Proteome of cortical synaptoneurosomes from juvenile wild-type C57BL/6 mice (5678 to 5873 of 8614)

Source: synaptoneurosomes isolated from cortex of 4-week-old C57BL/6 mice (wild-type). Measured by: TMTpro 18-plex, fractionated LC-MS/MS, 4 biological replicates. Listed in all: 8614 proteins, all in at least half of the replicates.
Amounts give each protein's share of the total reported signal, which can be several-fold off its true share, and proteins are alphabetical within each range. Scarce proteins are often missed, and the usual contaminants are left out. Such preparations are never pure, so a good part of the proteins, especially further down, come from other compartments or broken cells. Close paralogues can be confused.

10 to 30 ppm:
UPF0690 protein C1orf52 homolog (2410004B18Rik); Angiotensin-converting enzyme 2 (Ace2): known location: secreted and cell membrane; Activin receptor type-2A (Acvr2a): known location: cell membrane; N(4)-(beta-N-acetylglucosaminyl)-L-asparaginase (Aga): known location: lysosome; Protein argonaute-3 (Ago3): known location: cytoplasm and p-body; Adherens junction-associated protein 1 (Ajap1): known location: basolateral cell membrane and apical cell membrane; Ankyrin repeat and KH domain containing 1 (Ankhd1); Ankyrin repeat domain-containing protein 13A (Ankrd13a): known location: cell membrane and late endosome; Ankyrin repeat domain-containing protein 40 (Ankrd40); Apolipoprotein D (Apod): known location: secreted; LisH domain-containing protein ARMC9 (Armc9): known location: cytoplasm and cytoskeleton; Aryl hydrocarbon receptor nuclear translocator 2 (Arnt2): known location: nucleus; Neutral ceramidase (Asah2): known location: cell membrane and membrane raft; Sarcoplasmic/endoplasmic reticulum calcium ATPase 3 (Atp2a3): known location: endoplasmic reticulum and sarcoplasmic reticulum membrane; Ataxin-3 (Atxn3): known location: nucleus and lysosome; Bifunctional apoptosis regulator (Bfar): known location: endoplasmic reticulum; BCL2/adenovirus E1B 19 kDa protein-interacting protein 3 (Bnip3): known location: mitochondrion; BolA-like protein 3 (Bola3): known location: mitochondrion; BLOC-1-related complex subunit 6 (Borcs6): known location: lysosome; UPF0598 protein C8orf82 homolog (C030006K11Rik).
Caspase activity and apoptosis inhibitor 1 (Caap1); Calcineurin-binding protein cabin-1 (Cabin1); CDK5 and ABL1 enzyme substrate 2 (Cables2); Coiled-coil domain-containing protein 85B (Ccdc85b): known location: nucleus and cytoplasm; Cadherin-20 (Cdh20): known location: cell membrane; Carboxylesterase 1C (Ces1c): known location: endoplasmic reticulum; Complement factor H (Cfh): known location: secreted; Muscarinic acetylcholine receptor M1 (Chrm1): known location: cell membrane and postsynaptic cell membrane; Muscarinic acetylcholine receptor M4 (Chrm4): known location: cell membrane and postsynaptic cell membrane; CBY1-interacting BAR domain-containing protein 1 (Cibar1): known location: cytoplasm and cytoskeleton; CCHC-type zinc finger nucleic acid binding protein (Cnbp): known location: nucleus and cytoplasm; CCR4-NOT transcription complex subunit 11 (Cnot11): known location: cytoplasm and nucleus; Contactin-associated protein like 5-3 (Cntnap5c): known location: membrane; Conserved oligomeric Golgi complex subunit 1 (Cog1): known location: Golgi; Conserved oligomeric Golgi complex subunit 4 (Cog4): known location: cytoplasm and cytosol; Conserved oligomeric Golgi complex subunit 8 (Cog8): known location: Golgi; Collagen alpha-1(XII) chain (Col12a1): known location: secreted and extracellular space; Collagen alpha-1(I) chain (Col1a1): known location: secreted and extracellular space; Collagen alpha-1(IV) chain (Col4a1): known location: secreted and extracellular space; Cytochrome c oxidase assembly protein COX19 (Cox19): known location: cytoplasm and cytosol.
Cytochrome c oxidase subunit 4 isoform 2, mitochondrial (Cox4i2): known location: mitochondrion; Cleavage and polyadenylation specificity factor subunit 3 (Cpsf3): known location: nucleus; Cleavage and polyadenylation specificity factor subunit 7 (Cpsf7): known location: nucleus and cytoplasm; Protein disulfide isomerase Creld2 (Creld2): known location: endoplasmic reticulum; Crooked neck-like protein 1 (Crnkl1): known location: nucleus; CST complex subunit CTC1 (Ctc1): known location: nucleus and chromosome; RNA polymerase-associated protein CTR9 homolog (Ctr9): known location: nucleus; Cytochrome b-245 chaperone 1 (Cybc1): known location: endoplasmic reticulum; Probable ATP-dependent RNA helicase DDX41 (Ddx41): known location: nucleus and cytoplasm; Probable ATP-dependent RNA helicase DDX52 (Ddx52): known location: nucleus and nucleolus; Protein DENND6A (Dennd6a): known location: recycling endosome and cytoplasm; 7-dehydrocholesterol reductase (Dhcr7): known location: endoplasmic reticulum; Deoxyhypusine synthase (Dhps); Cytoplasmic dynein 2 intermediate chain 1 (Dync2i1): known location: cell projection and cilium; Dynein light chain Tctex-type 3 (Dynlt3): known location: nucleus and cytoplasm; EEF1A lysine methyltransferase 1 (Eef1akmt1): known location: cytoplasm; Etoposide-induced protein 2.4 (Ei24): known location: nucleus and cytoplasm; Ectonucleoside triphosphate diphosphohydrolase 6 (Entpd6): known location: Golgi and secreted; Epidermal growth factor receptor kinase substrate 8-like protein 2 (Eps8l2): known location: cytoplasm and cell projection; Protein FAM219A (Fam219a).
IgG receptor FcRn large subunit p51 (Fcgrt): known location: cell membrane and endosome membrane; Vascular endothelial growth factor receptor 1 (Flt1): known location: cell membrane and endosome; Fibronectin type-III domain-containing protein 3A (Fndc3a): known location: Golgi; GDP-fucose protein O-fucosyltransferase 4 (Fut11): known location: endoplasmic reticulum; Guanylate-binding protein 7 (Gbp7): known location: cytoplasmic vesicle membrane; Guided entry of tail-anchored proteins factor 1 (Get1): known location: endoplasmic reticulum; GH3 domain-containing protein (Ghdc): known location: endoplasmic reticulum and nucleus; Golgin subfamily A member 1 (Golga1): known location: Golgi and cytoplasmic vesicle; Golgi pH regulator (Gpr89): known location: Golgi; H-2 class I histocompatibility antigen, D-B alpha chain (H2-D1/H2-L/H2-Q8/…): known location: membrane; GDH/6PGL endoplasmic bifunctional protein (H6pd): known location: endoplasmic reticulum; 2-hydroxyacyl-CoA lyase 1 (Hacl1): known location: peroxisome; Hydroxyacylglutathione hydrolase-like protein (Haghl); Hyaluronan and proteoglycan link protein 2 (Hapln2): known location: secreted and extracellular space; Hexosaminidase D (Hexd): known location: cytoplasm and nucleus; Heat shock protein beta-8 (Hspb8): known location: cytoplasm and nucleus; 5-hydroxytryptamine receptor 2A (Htr2a): known location: cell membrane and cell projection; Putative hydroxypyruvate isomerase (Hyi); Intraflagellar transport protein 57 homolog (Ift57): known location: cell projection and cilium; Intraflagellar transport protein 70B (Ift70b/Ift70a2): known location: cell projection and cilium.
Intraflagellar transport protein 74 homolog (Ift74): known location: cell projection and cilium; Immunoglobulin superfamily DCC subclass member 4 (Igdcc4): known location: cell membrane; NF-kappa-B essential modulator (Ikbkg): known location: cytoplasm and nucleus; Interleukin-6 receptor subunit beta (Il6st): known location: cell membrane; InaF motif containing 2 (Inafm2); Kelch repeat and BTB (POZ) domain containing 7 (Kbtbd7); Voltage-gated potassium channel subunit beta-3 (Kcnab3): known location: cytoplasm; Potassium channel subfamily K member 2 (Kcnk2): known location: cell membrane and cell projection; Potassium channel tetramerisation domain containing 17 (Kctd17); BTB/POZ domain-containing protein KCTD6 (Kctd6): known location: cytoplasm and myofibril; Lysine-specific demethylase 3B (Kdm3b): known location: nucleus; KH domain-containing, RNA-binding, signal transduction-associated protein 2 (Khdrbs2): known location: nucleus; Kinesin-like protein KIF11 (Kif11): known location: cytoplasm and cytoskeleton; Krev interaction trapped protein 1 (Krit1): known location: cytoplasm and cytoskeleton; KxDL motif-containing protein 1 (Kxd1); LIM domain kinase 2 (Limk2): known location: cytoplasm and cytoskeleton; Lipase maturation factor 1 (Lmf1): known location: endoplasmic reticulum; Lipoma-preferred partner homolog (Lpp): known location: nucleus and cytoplasm; Ly6/PLAUR domain-containing protein 1 (Lypd1): known location: cell membrane; Mannosyl-oligosaccharide 1,2-alpha-mannosidase IB (Man1a2): known location: Golgi.
N6-Methyl-AMP deaminase (Mapda); C-Jun-amino-terminal kinase-interacting protein 2 (Mapk8ip2): known location: cytoplasm; [F-actin]-monooxygenase MICAL2 (Mical2): known location: cytoplasm and nucleus; Probable E3 ubiquitin-protein ligase MID2 (Mid2): known location: cytoplasm and cytoskeleton; Metastasis-associated protein MTA3 (Mta3): known location: nucleus and cytoplasm; N-acylethanolamine-hydrolyzing acid amidase (Naaa): known location: lysosome and membrane; NAD kinase (Nadk); Nectin-2 (Nectin2): known location: cell membrane; Nicotinamide/nicotinic acid mononucleotide adenylyltransferase 2 (Nmnat2): known location: Golgi and cytoplasmic vesicle membrane; H/ACA ribonucleoprotein complex subunit 3 (Nop10): known location: nucleus and nucleolus; Nucleolar protein 14 (Nop14): known location: nucleus and nucleolus; 28S rRNA (cytosine-C(5))-methyltransferase (Nop2): known location: nucleus and nucleolus; Atrial natriuretic peptide receptor 2 (Npr2): known location: cell membrane; Nurim (Nrm): known location: nucleus; 5-cytosine rRNA methyltransferase NSUN4 (Nsun4): known location: mitochondrion; 5'-nucleotidase domain containing 2 (Nt5dc2); Peroxisomal coenzyme A diphosphatase NUDT7 (Nudt7): known location: peroxisome; Mitochondrial coenzyme A diphosphatase NUDT8 (Nudt8): known location: mitochondrion; tRNA N6-adenosine threonylcarbamoyltransferase (Osgep): known location: cytoplasm and nucleus; Ubiquitin thioesterase OTUB2 (Otub2).
RNA polymerase II-associated factor 1 homolog (Paf1): known location: nucleus; Platelet-activating factor acetylhydrolase 2, cytoplasmic (Pafah2): known location: cytoplasm and membrane; PRKC apoptosis WT1 regulator protein (Pawr): known location: cytoplasm and nucleus; Pterin-4-alpha-carbinolamine dehydratase (Pcbd1): known location: cytoplasm and nucleus; Protocadherin gamma A3 (Pcdhga3); Protocadherin gamma A8 (Pcdhga8); Protein-L-isoaspartate O-methyltransferase domain-containing protein 2 (Pcmtd2): known location: cytoplasm; Proliferating cell nuclear antigen (Pcna): known location: nucleus; Peroxisomal biogenesis factor 3 (Pex3): known location: peroxisome; Pleckstrin homology-like domain family A member 1 (Phlda1): known location: cytoplasm and cytoplasmic vesicle; GPI ethanolamine phosphate transferase 3, catalytic subunit (Pigo): known location: endoplasmic reticulum; E3 ubiquitin-protein ligase Praja-2 (Pja2): known location: cytoplasm and cell membrane; Pleckstrin homology domain-containing family D member 1 (Plekhd1); Polyisoprenoid diphosphate/phosphate phosphohydrolase PLPP6 (Plpp6): known location: endoplasmic reticulum and nucleus; Plexin domain-containing protein 1 (Plxdc1): known location: cell membrane and cell junction; DNA-directed RNA polymerase II subunit GRINL1A (Polr2m): known location: nucleus; Protein-serine O-palmitoleoyltransferase porcupine (Porcn): known location: endoplasmic reticulum; Periphilin-1 (Pphln1): known location: nucleus and cytoplasm; Peptidyl-prolyl cis-trans isomerase-like 3 (Ppil3); Serine/threonine-protein phosphatase 4 regulatory subunit 3A (Ppp4r3a): known location: cytoplasm and cytoskeleton.
Polyglutamine-binding protein 1 (Pqbp1): known location: nucleus and cytoplasmic granule; Proteasome inhibitor PI31 subunit (Psmf1): known location: cytoplasm and endoplasmic reticulum; Proteasome assembly chaperone 2 (Psmg2): known location: nucleus; Phosphatidylserine synthase 2 (Ptdss2): known location: endoplasmic reticulum and membrane; Receptor-type tyrosine-protein phosphatase U (Ptpru): known location: cell junction and cell membrane; tRNA pseudouridine synthase-like 1 (Pusl1); R3H domain containing 1 (R3hdm1); Ras-related protein Rap-2c (Rap2c): known location: cytoplasm and recycling endosome membrane; Regulator of microtubule dynamics protein 2 (Rmdn2): known location: membrane and cytoplasm; E3 ubiquitin-protein ligase RNF170 (Rnf170): known location: endoplasmic reticulum; Regulation of nuclear pre-mRNA domain-containing protein 2 (Rprd2); Splicing factor 3B subunit 6 (Sf3b6): known location: nucleus; Small G protein signaling modulator 2 (Sgsm2): known location: cytoplasm and melanosome; Small G protein signaling modulator 3 (Sgsm3): known location: cytoplasm; Peroxisomal membrane protein PMP34 (Slc25a17): known location: cytoplasm and peroxisome; Large neutral amino acids transporter small subunit 4 (Slc43a2): known location: cell membrane and basolateral cell membrane; SWI/SNF-related matrix-associated actin-dependent regulator of chromatin subfamily A-like protein 1 (Smarcal1): known location: nucleus; Nonsense-mediated mRNA decay factor SMG5 (Smg5): known location: cytoplasm and nucleus; SNARE-associated protein Snapin (Snapin): known location: membrane and cytoplasm; Sterol O-acyltransferase 1 (Soat1): known location: endoplasmic reticulum.
Ankyrin repeat domain-containing protein SOWAHA (Sowaha); Spindlin-1 (Spin1): known location: nucleus and cytoplasm; SPRY domain containing 3 (Spryd3); Splicing regulatory glutamine/lysine-rich protein 1 (Srek1): known location: nucleus; StAR-related lipid transfer protein 3 (Stard3): known location: late endosome membrane; Supervillin (Svil): known location: cell membrane and cytoplasm; DNA repair protein SWI5 homolog (Swi5): known location: nucleus; TGF-beta-activated kinase 1 and MAP3K7-binding protein 3 (Tab3); TANK-binding kinase 1-binding protein 1 (Tbkbp1); Mitochondrial import inner membrane translocase subunit Tim17-B (Timm17b): known location: mitochondrion; Transmembrane protein 160 (Tmem160): known location: mitochondrion; Transmembrane protein 177 (Tmem177): known location: mitochondrion; Transmembrane protein 181A (Tmem181a); Transmembrane protein 19 (Tmem19): known location: membrane; DGAT1/2-independent enzyme synthesizing storage lipids (Tmem68): known location: endoplasmic reticulum; Transmembrane protein 87A (Tmem87a): known location: cell membrane and Golgi; Tumor necrosis factor alpha-induced protein 8-like protein 3 (Tnfaip8l3): known location: cytoplasm and cell membrane; Torsin-1B (Tor1b): known location: endoplasmic reticulum and nucleus; TNF receptor-associated factor 6 (Traf6): known location: cytoplasm and cell cortex; E3 ubiquitin-protein ligase TRIM56 (Trim56): known location: cytoplasm.
tRNA (guanine(26)-N(2))-dimethyltransferase (Trmt1): known location: mitochondrion and nucleus; Mitochondrial tRNA-specific 2-thiouridylase 1 (Trmu): known location: mitochondrion; Tetratricopeptide repeat protein 21B (Ttc21b): known location: cytoplasm and cytoskeleton; Tubby-related protein 4 (Tulp4): known location: cytoplasm; Ubiquitin-associated protein 1 (Ubap1): known location: cytoplasm and cytosol; Ubiquitin-conjugating enzyme E2 G1 (Ube2g1); Putative mitochondrial transporter UCP3 (Ucp3): known location: mitochondrion; UDP-glucose 6-dehydrogenase (Ugdh); Uridine phosphorylase 1 (Upp1); Vacuolar protein sorting-associated protein 37A (Vps37a): known location: late endosome membrane and nucleus; WD repeat-containing protein 18 (Wdr18): known location: nucleus and nucleolus; WD repeat-containing protein 19 (Wdr19): known location: cell projection and cilium; WD repeat-containing protein 35 (Wdr35): known location: cytoplasm and cytoskeleton; X-ray repair cross-complementing protein 6 (Xrcc6): known location: nucleus and chromosome; AN1-type zinc finger protein 1 (Zfand1): known location: cytoplasm and stress granule; Zinc finger MYM-type protein 3 (Zmym3): known location: nucleus.